**Negative-mode metabolites of lungs from lean C57BL/6J mice in room air**

Lungs were taken from female wild-type C57BL/6J mice 24 hours after a 3-hour room-air exposure that served as a control for ozone. Blood was flushed out with saline before freezing, and extracts were analysed by untargeted liquid chromatography–mass spectrometry in negative ion mode.

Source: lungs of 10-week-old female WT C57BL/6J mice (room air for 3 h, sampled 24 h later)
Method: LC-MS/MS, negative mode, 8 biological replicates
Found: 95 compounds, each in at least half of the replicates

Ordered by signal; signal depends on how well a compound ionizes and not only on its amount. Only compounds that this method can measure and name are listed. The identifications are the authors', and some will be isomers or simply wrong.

1. Palmitic acid
2. Stearic acid
3. Linoleic acid
4. Arachidonic acid
5. Palmitoleic acid
6. DHA
7. FA 22:5
8. FA 20:3
9. FA 22:4
10. Inosine
11. Myristic acid
12. FA 20:1
13. FA 18:3
14. Taurocholic acid
15. 13-HODE or 9-HODE
16. FA 20:2
17. 6-Keto-prostaglandin F1alpha
18. Tauromuricholic acid
19. Hypoxanthine
20. FA 17:0
21. LPE P-16:0
22. LPE 16:0
23. MG 18:2
24. EPA
25. Hexose bisphosphate
26. FA 17:1
27. LPI 20:4
28. LPI 18:0
29. LPE 18:0
30. Uridine
31. ADP-ribose
32. 12-HEPE
33. Prostaglandin E2
34. Mead acid
35. LPE 18:1
36. FA 19:1
37. LPE 20:4
38. Hippuric acid
39. FA 12:0
40. Nonadecanoic acid
41. 15-Methylpalmitic acid or 2-Methylpalmitic acid
42. Maltotetraose
43. FAD
44. LPI 16:0
45. Pyroglutamic acid
46. Palmitoyl ethanolamide
47. LPG 18:0
48. S-Adenosylhomocysteine
49. Taurochenodeoxycholic acid
50. LPE 18:2
51. Histidine
52. S-Lactoylglutathione
53. Tauroursodeoxycholic acid
54. FA 22:2
55. 2-Hydroxypalmitic acid
56. UDP-glucuronic acid
57. FA 14:1
58. Taurodeoxycholic acid
59. 17-Methylstearic acid
60. Prostaglandin E1
61. Uric acid  found in 7 of 8
62. Stearidonic acid
63. N-Acetylmethionine
64. Adenylosuccinic acid
65. CoA
66. Indoxyl sulfate
67. 2-Hydroxystearic acid
68. LPI 18:1
69. Cholic acid
70. Acetyl-CoA
71. FA 10:0
72. Maltopentaose
73. GDP-fucose
74. 3'-AMP
75. Dephospho-CoA
76. Equol sulfate
77. Prostaglandin A2
78. Phosphopantetheine
79. FA 6:0  found in 7 of 8
80. Pseudouridine
81. N-Acetylalanine
82. 2'-AMP
83. Phenol sulfate  found in 7 of 8
84. Anserine
85. Taurohyocholic acid  found in 5 of 8
86. 5-Methyltetrahydrofolic acid
87. Xanthosine
88. N-Acetylthreonine
89. Catechol sulfate
90. cAMP
91. FMN
92. Hexadecanedioic acid
93. 3'-GMP
94. 3-(4-Hydroxyphenyl)lactic acid
95. Tetradecanedioic acid

Free fatty acids lead the list, with palmitic, stearic, linoleic and arachidonic acids on top, partly because they ionize well in negative mode. 6-Keto-prostaglandin F1alpha, the stable breakdown product of prostacyclin, ranks high, which fits the lung's dense endothelium. Taurine-conjugated bile acids, including the rodent-specific tauromuricholic acid, most likely come from the circulation.